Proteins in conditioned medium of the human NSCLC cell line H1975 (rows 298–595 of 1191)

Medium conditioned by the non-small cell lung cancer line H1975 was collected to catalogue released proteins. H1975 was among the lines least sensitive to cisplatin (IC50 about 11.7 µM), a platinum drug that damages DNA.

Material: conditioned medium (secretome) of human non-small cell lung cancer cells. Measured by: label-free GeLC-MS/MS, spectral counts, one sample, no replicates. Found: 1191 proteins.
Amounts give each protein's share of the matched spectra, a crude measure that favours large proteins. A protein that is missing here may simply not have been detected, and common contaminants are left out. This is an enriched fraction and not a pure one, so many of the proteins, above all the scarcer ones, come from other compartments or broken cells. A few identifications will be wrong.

* MDH2 [890 ppm, annotated in: mitochondrion]
* EIF3I [890 ppm, annotated in: cytoplasm]
* PSME1 [840 ppm]
* PSME2 [840 ppm]
* FAT1 [840 ppm, annotated in: cell membrane and nucleus]
* PITPNB [840 ppm, annotated in: Golgi and endoplasmic reticulum]
* SERPINB6 [840 ppm, annotated in: cytoplasm]
* DHX9 [840 ppm, annotated in: nucleus and nucleoplasm]
* GLOD4 [840 ppm, annotated in: mitochondrion]
* MDH1 [840 ppm, annotated in: cytoplasm and cytosol]
* PGM1 [840 ppm, annotated in: cytoplasm]
* HSPD1 [840 ppm, annotated in: mitochondrion]
* KRT18 [840 ppm, annotated in: nucleus and cytoplasm]
* RUVBL1 [840 ppm, annotated in: nucleus and nucleoplasm]
* COTL1 [840 ppm, annotated in: cytoplasm and cytoskeleton]
* NRDC [840 ppm, annotated in: mitochondrion and cell projection]
* PRNP [840 ppm, annotated in: cell membrane and Golgi]
* PAM [840 ppm, annotated in: cytoplasmic vesicle and secretory vesicle membrane]
* CNBP [840 ppm, annotated in: nucleus and cytoplasm]
* PLOD3 [840 ppm, annotated in: rough endoplasmic reticulum and endoplasmic reticulum]
* MMP13 [840 ppm, annotated in: secreted and extracellular space]
* PRSS23 [840 ppm, annotated in: secreted]
* MAPRE1 [840 ppm, annotated in: cytoplasm and cytoskeleton]
* LFNG [840 ppm, annotated in: Golgi]
* IMPDH2 [840 ppm, annotated in: cytoplasm and nucleus]
* ERH [840 ppm, annotated in: nucleus]
* APOE [840 ppm, annotated in: secreted and extracellular space]
* MFGE8 [840 ppm, annotated in: membrane and secreted]
* PTMA [840 ppm, annotated in: nucleus]
* UGP2 [840 ppm, annotated in: cytoplasm]
* CCT7 [790 ppm, annotated in: cytoplasm]
* CBR1 [790 ppm, annotated in: cytoplasm]
* CCT4 [790 ppm, annotated in: cytoplasm and melanosome]
* RANBP1 [790 ppm]
* FUCA2 [790 ppm, annotated in: secreted]
* IGFBP6 [790 ppm, annotated in: secreted]
* SBDS [790 ppm, annotated in: cytoplasm and nucleus]
* AARS1 [790 ppm, annotated in: cytoplasm and nucleus]
* SEPTIN2 [790 ppm, annotated in: cytoplasm and cytoskeleton]
* SDC4 [790 ppm, annotated in: membrane and secreted]
* MAT2A [790 ppm]
* DARS1 [790 ppm, annotated in: cytoplasm and cytosol]
* JAG1 [790 ppm, annotated in: membrane and cell membrane]
* SMC1A [790 ppm, annotated in: nucleus and chromosome]
* MTHFD1 [790 ppm, annotated in: cytoplasm]
* PSMD11 [790 ppm, annotated in: nucleus and cytoplasm]
* PSMA5 [790 ppm, annotated in: cytoplasm and nucleus]
* NASP [790 ppm, annotated in: cytoplasm and nucleus]
* DKK1 [790 ppm, annotated in: secreted]
* RPL12 [790 ppm, annotated in: cytoplasm]
* IDE [790 ppm, annotated in: cytoplasm and cytosol]
* SPAG9 [790 ppm, annotated in: cytoplasm and perinuclear region]
* PSMD3 [790 ppm]
* PEBP1 [790 ppm, annotated in: cytoplasm]
* PTPRF [790 ppm, annotated in: membrane]
* CHI3L1 [790 ppm, annotated in: secreted and extracellular space]
* SERPINF1 [790 ppm, annotated in: secreted and melanosome]
* SFPQ [740 ppm, annotated in: nucleus and cytoplasm]
* BPNT1 [740 ppm]
* GLRX3 [740 ppm, annotated in: cytoplasm and cytosol]
* TUBB [740 ppm, annotated in: cytoplasm and cytoskeleton]
* PCBP1 [740 ppm, annotated in: nucleus and cytoplasm]
* S100A11 [740 ppm, annotated in: cytoplasm and nucleus]
* DSTN [740 ppm]
* EIF3M [740 ppm, annotated in: cytoplasm]
* STMN1 [740 ppm, annotated in: cytoplasm and cytoskeleton]
* SEC24C [740 ppm, annotated in: cytoplasmic vesicle and copii-coated vesicle membrane]
* PARP1 [740 ppm, annotated in: chromosome and nucleus]
* B2M [740 ppm, annotated in: secreted and cell surface]
* PSMB2 [740 ppm, annotated in: cytoplasm and nucleus]
* ASS1 [740 ppm, annotated in: cytoplasm and cytosol]
* PUF60 [740 ppm, annotated in: nucleus]
* GSPT1 [740 ppm]
* DIAPH1 [740 ppm, annotated in: cell membrane and cell projection]
* IFI30 [740 ppm, annotated in: secreted and lysosome]
* ACTR2 [740 ppm, annotated in: cytoplasm and cytoskeleton]
* MCM4 [740 ppm, annotated in: nucleus and chromosome]
* FBLN2 [740 ppm, annotated in: secreted and extracellular space]
* PSMB3 [740 ppm, annotated in: cytoplasm and nucleus]
* EIF3L [740 ppm, annotated in: cytoplasm]
* AHSA1 [740 ppm, annotated in: cytoplasm and cytosol]
* ARHGDIA [740 ppm, annotated in: cytoplasm]
* PLIN3 [740 ppm, annotated in: lipid droplet and endosome membrane]
* ALDOC [740 ppm]
* SLPI [740 ppm, annotated in: secreted]
* PPM1G [740 ppm, annotated in: cytoplasm and membrane]
* TIMP2 [740 ppm, annotated in: secreted]
* NACA [690 ppm, annotated in: cytoplasm and nucleus]
* ELAVL1 [690 ppm, annotated in: cytoplasm and nucleus]
* RAD23B [690 ppm, annotated in: nucleus and cytoplasm]
* CNN2 [690 ppm]
* NAXE [690 ppm, annotated in: mitochondrion and secreted]
* CP [690 ppm, annotated in: secreted]
* EFHD2 [690 ppm, annotated in: membrane raft]
* PSMA4 [690 ppm, annotated in: cytoplasm and nucleus]
* GLO1 [690 ppm]
* ANP32A [690 ppm, annotated in: nucleus and cytoplasm]
* SERPINE1 [690 ppm, annotated in: secreted]
* TNPO1 [690 ppm, annotated in: cytoplasm and nucleus]
* PTGR1 [690 ppm, annotated in: cytoplasm]
* CKB [690 ppm, annotated in: cytoplasm and cytosol]
* SERPINA5 [690 ppm, annotated in: secreted and extracellular space]
* CBX3 [690 ppm, annotated in: nucleus]
* CAPZB [690 ppm, annotated in: cytoplasm and cytoskeleton]
* COL5A1 [690 ppm, annotated in: secreted and extracellular space]
* FSTL1 [690 ppm, annotated in: secreted]
* XPO1 [690 ppm, annotated in: cytoplasm and nucleus]
* PSMB7 [690 ppm, annotated in: cytoplasm and nucleus]
* EFTUD2 [690 ppm, annotated in: nucleus]
* OAF [690 ppm]
* NAP1L1 [690 ppm, annotated in: nucleus and melanosome]
* TUBB2A [690 ppm, annotated in: cytoplasm and cytoskeleton]
* TXN [690 ppm, annotated in: nucleus and cytoplasm]
* STC1 [690 ppm, annotated in: secreted]
* NUDT21 [640 ppm, annotated in: nucleus and cytoplasm]
* TBCA [640 ppm, annotated in: cytoplasm and cytoskeleton]
* CORO1B [640 ppm, annotated in: cytoplasm and cytoskeleton]
* PTPRK [640 ppm, annotated in: cell junction and adherens junction]
* GARS1 [640 ppm, annotated in: cytoplasm and cell projection]
* OTUB1 [640 ppm, annotated in: cytoplasm]
* ARF1 [640 ppm, annotated in: Golgi and synapse]
* ATP6AP2 [640 ppm, annotated in: endoplasmic reticulum and lysosome]
* AHNAK2 [640 ppm, annotated in: nucleus]
* KRT7 [640 ppm]
* ARPC4 [640 ppm, annotated in: cytoplasm and cytoskeleton]
* PCBP2 [640 ppm, annotated in: nucleus and cytoplasm]
* DUT [640 ppm, annotated in: nucleus and mitochondrion]
* MCM2 [640 ppm, annotated in: nucleus and chromosome]
* MAP1B [640 ppm, annotated in: cytoplasm and cytoskeleton]
* LAP3 [640 ppm, annotated in: cytoplasm]
* CHORDC1 [640 ppm]
* SEPTIN7 [640 ppm, annotated in: cytoplasm and chromosome]
* RPS12 [640 ppm, annotated in: cytoplasm and nucleus]
* HNRNPL [640 ppm, annotated in: nucleus and nucleoplasm]
* OLFML3 [640 ppm, annotated in: secreted]
* TSN [640 ppm, annotated in: cytoplasm and nucleus]
* RNPEP [640 ppm, annotated in: secreted]
* FH [640 ppm, annotated in: mitochondrion and cytoplasm]
* RBM3 [640 ppm, annotated in: nucleus and cytoplasm]
* PGD [640 ppm, annotated in: cytoplasm]
* CRIM1 [640 ppm, annotated in: secreted and cell membrane]
* LMNB2 [640 ppm, annotated in: nucleus]
* GSS [640 ppm]
* PSMC5 [640 ppm, annotated in: cytoplasm and nucleus]
* PGLS [640 ppm, annotated in: cytoplasm]
* ADSS2 [640 ppm, annotated in: cytoplasm and mitochondrion]
* PSMB5 [590 ppm, annotated in: cytoplasm and nucleus]
* HPRT1 [590 ppm, annotated in: cytoplasm]
* IDH1 [590 ppm, annotated in: cytoplasm and cytosol]
* LRRFIP1 [590 ppm, annotated in: nucleus and cytoplasm]
* VPS26A [590 ppm, annotated in: cytoplasm and endosome membrane]
* AP2B1 [590 ppm, annotated in: cell membrane and membrane]
* EIF3E [590 ppm, annotated in: cytoplasm and nucleus]
* RTRAF [590 ppm, annotated in: nucleus and cytoplasm]
* S100A6 [590 ppm, annotated in: nucleus and cytoplasm]
* PDAP1 [590 ppm]
* TPT1 [590 ppm, annotated in: cytoplasm]
* LGALS3 [590 ppm, annotated in: cytoplasm and nucleus]
* PGP [590 ppm]
* CPD [590 ppm, annotated in: cell membrane]
* GNS [590 ppm, annotated in: lysosome]
* DCTN2 [590 ppm, annotated in: cytoplasm and cytoskeleton]
* RBBP7 [590 ppm, annotated in: nucleus]
* CPA4 [590 ppm, annotated in: secreted]
* SERPINB1 [590 ppm, annotated in: secreted and cytoplasm]
* PSMD13 [590 ppm]
* RPL5 [590 ppm, annotated in: cytoplasm and nucleus]
* FUS [590 ppm, annotated in: nucleus]
* PSMB8 [590 ppm, annotated in: cytoplasm and nucleus]
* SEC31A [590 ppm, annotated in: cytoplasm and cytoplasmic vesicle]
* PTGES3 [590 ppm, annotated in: cytoplasm]
* HNRNPA3 [590 ppm, annotated in: nucleus]
* EEF1B2 [590 ppm]
* PPP2CA [590 ppm, annotated in: cytoplasm and nucleus]
* ARPC1B [590 ppm, annotated in: cytoplasm and cytoskeleton]
* SORD [590 ppm, annotated in: mitochondrion and cell projection]
* ALCAM [590 ppm, annotated in: cell membrane and cell projection]
* BASP1 [590 ppm, annotated in: cell membrane and cell projection]
* PSMA2 [590 ppm, annotated in: cytoplasm and nucleus]
* CRK [590 ppm, annotated in: cytoplasm and cell membrane]
* NSFL1C [590 ppm, annotated in: nucleus and Golgi]
* YARS1 [590 ppm, annotated in: cytoplasm and nucleus]
* TPM2 [590 ppm, annotated in: cytoplasm and cytoskeleton]
* RCC2 [540 ppm, annotated in: nucleus and nucleolus]
* ADAM9 [540 ppm, annotated in: cell membrane and secreted]
* TUBB3 [540 ppm, annotated in: cytoplasm and cytoskeleton]
* MYL12A [540 ppm]
* SF3A1 [540 ppm, annotated in: nucleus]
* PRKDC [540 ppm, annotated in: nucleus and nucleolus]
* FDPS [540 ppm, annotated in: cytoplasm]
* API5 [540 ppm, annotated in: nucleus and cytoplasm]
* TP53I3 [540 ppm]
* BLMH [540 ppm, annotated in: cytoplasm and cytoplasmic granule]
* KIF5B [540 ppm, annotated in: cytoplasm and cytoskeleton]
* GAA [540 ppm, annotated in: lysosome]
* PGM2 [540 ppm, annotated in: cytoplasm and cytosol]
* USP7 [540 ppm, annotated in: nucleus and cytoplasm]
* PDLIM1 [540 ppm, annotated in: cytoplasm and cytoskeleton]
* CALB2 [540 ppm, annotated in: synapse and cell projection]
* USP14 [540 ppm, annotated in: cytoplasm and cell membrane]
* COPB1 [540 ppm, annotated in: cytoplasm and Golgi]
* AKR1A1 [540 ppm, annotated in: cytoplasm and cytosol]
* ST13 [540 ppm, annotated in: cytoplasm]
* RNASET2 [540 ppm, annotated in: secreted and lysosome]
* BCCIP [540 ppm, annotated in: nucleus and cytoplasm]
* RARS1 [540 ppm, annotated in: cytoplasm and cytosol]
* SEMA3B [540 ppm, annotated in: secreted and endoplasmic reticulum]
* NARS1 [540 ppm, annotated in: cytoplasm]
* CARM1 [540 ppm, annotated in: nucleus and cytoplasm]
* HDLBP [540 ppm, annotated in: cytoplasm and nucleus]
* GOT2 [540 ppm, annotated in: mitochondrion and cell membrane]
* NRP1 [540 ppm, annotated in: secreted and mitochondrion]
* MIF [540 ppm, annotated in: secreted and cytoplasm]
* PVR [540 ppm, annotated in: cell membrane and secreted]
* VSTM2L [540 ppm]
* KLK6 [540 ppm, annotated in: secreted and nucleus]
* PFDN2 [540 ppm, annotated in: nucleus and cytoplasm]
* YWHAB [540 ppm, annotated in: cytoplasm and melanosome]
* FKBP1A [490 ppm, annotated in: cytoplasm and cytosol]
* BSG [490 ppm, annotated in: melanosome and cell membrane]
* GRB2 [490 ppm, annotated in: nucleus and cytoplasm]
* TXNL1 [490 ppm, annotated in: cytoplasm and nucleus]
* EIF3J [490 ppm, annotated in: cytoplasm]
* UBE2I [490 ppm, annotated in: nucleus and cytoplasm]
* MAPK1 [490 ppm, annotated in: cytoplasm and cytoskeleton]
* PDCD5 [490 ppm]
* DNASE2 [490 ppm, annotated in: lysosome]
* GNPDA1 [490 ppm, annotated in: cytoplasm]
* SGTA [490 ppm, annotated in: cytoplasm and nucleus]
* MAGOHB [490 ppm, annotated in: nucleus]
* HSPBP1 [490 ppm]
* PCDH7 [490 ppm, annotated in: cell membrane]
* ARPC3 [490 ppm, annotated in: cytoplasm and cytoskeleton]
* EIF1AX [490 ppm, annotated in: cytoplasm]
* UBE2V1 [490 ppm, annotated in: nucleus]
* UBE2K [490 ppm, annotated in: cytoplasm]
* UBE2N [490 ppm, annotated in: nucleus and cytoplasm]
* RPS21 [490 ppm, annotated in: cytoplasm and cytosol]
* PSMD7 [490 ppm]
* SNRPA [490 ppm, annotated in: nucleus]
* LRG1 [490 ppm, annotated in: secreted]
* COPE [490 ppm, annotated in: cytoplasm and Golgi]
* S100A10 [490 ppm]
* SRI [490 ppm, annotated in: cytoplasm and sarcoplasmic reticulum membrane]
* SNRPB [490 ppm, annotated in: cytoplasm and cytosol]
* CTSL [490 ppm, annotated in: lysosome and apical cell membrane]
* PDIA6 [490 ppm, annotated in: endoplasmic reticulum and cell membrane]
* PSMD12 [490 ppm]
* HSPA13 [490 ppm, annotated in: microsome and endoplasmic reticulum]
* CAST [490 ppm]
* COPB2 [490 ppm, annotated in: cytoplasm and cytosol]
* RNH1 [490 ppm, annotated in: cytoplasm and nucleus]
* LAMA5 [490 ppm, annotated in: secreted and extracellular space]
* GSR [490 ppm, annotated in: mitochondrion and cytoplasm]
* USP9X [490 ppm, annotated in: cytoplasm and cytosol]
* CALU [490 ppm, annotated in: endoplasmic reticulum and Golgi]
* UGGT1 [490 ppm, annotated in: endoplasmic reticulum]
* PLOD2 [490 ppm, annotated in: rough endoplasmic reticulum membrane]
* FAH [490 ppm]
* SNRNP200 [490 ppm, annotated in: nucleus]
* OLA1 [490 ppm, annotated in: cytoplasm and nucleus]
* PRDX4 [490 ppm, annotated in: cytoplasm and endoplasmic reticulum]
* MINPP1 [490 ppm, annotated in: endoplasmic reticulum and secreted]
* HEXA [490 ppm, annotated in: lysosome]
* TGFB2 [440 ppm, annotated in: secreted and extracellular space]
* ETF1 [440 ppm, annotated in: cytoplasm]
* PCMT1 [440 ppm, annotated in: cytoplasm and cytosol]
* UBE2L3 [440 ppm, annotated in: nucleus and cytoplasm]
* UAP1 [440 ppm, annotated in: cytoplasm and cytosol]
* VPS35 [440 ppm, annotated in: cytoplasm and membrane]
* SKP1 [440 ppm]
* RAB11B [440 ppm, annotated in: recycling endosome membrane and cytoplasmic vesicle]
* CAPG [440 ppm, annotated in: nucleus and cytoplasm]
* GLA [440 ppm, annotated in: lysosome]
* MTAP [440 ppm, annotated in: cytoplasm and nucleus]
* SF3A3 [440 ppm, annotated in: nucleus]
* SMC4 [440 ppm, annotated in: nucleus and cytoplasm]
* CSF1 [440 ppm, annotated in: cell membrane and secreted]
* HPCAL1 [440 ppm, annotated in: membrane]
* MYL6 [440 ppm]
* YKT6 [440 ppm, annotated in: cytoplasm and cytosol]
* TOR1B [440 ppm, annotated in: endoplasmic reticulum and nucleus]
* TWF1 [440 ppm, annotated in: cytoplasm and cytoskeleton]
* SEC23A [440 ppm, annotated in: cytoplasmic vesicle and copii-coated vesicle membrane]
* AK1 [440 ppm, annotated in: cytoplasm]
* MCM3 [440 ppm, annotated in: nucleus and chromosome]
* APEH [440 ppm, annotated in: cytoplasm]
* COPS5 [440 ppm, annotated in: cytoplasm and cytosol]
* PSPH [440 ppm, annotated in: cytoplasm and cytosol]
* EDF1 [440 ppm, annotated in: cytoplasm and nucleus]
* IGFBP7 [440 ppm, annotated in: secreted]
* GBE1 [440 ppm]
* RBM8A [440 ppm, annotated in: nucleus and cytoplasm]
* AP1M1 [440 ppm, annotated in: Golgi and cytoplasmic vesicle]
* CD14 [440 ppm, annotated in: cell membrane and secreted]
* IPO9 [440 ppm, annotated in: cytoplasm and nucleus]
* PPIL1 [440 ppm, annotated in: nucleus]
* EPDR1 [440 ppm, annotated in: lysosome and secreted]